DPY19L1 (Uncharacterized protein), Gallus gallus

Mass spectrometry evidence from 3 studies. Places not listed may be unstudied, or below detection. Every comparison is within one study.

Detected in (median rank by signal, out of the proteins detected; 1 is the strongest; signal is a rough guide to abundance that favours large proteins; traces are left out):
- midbrain [#2000 of 5800 (1 study)]
- chondrogenic micromass culture [#2800 of 5900 (1 study)]

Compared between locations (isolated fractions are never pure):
- Gallus gallus embryo cells | migrasomes (collagen) vs cell body | 3-fold higher (n=3)
- Gallus gallus embryo cells | migrasomes (trypsin) vs cell body | 2.3-fold higher (n=2)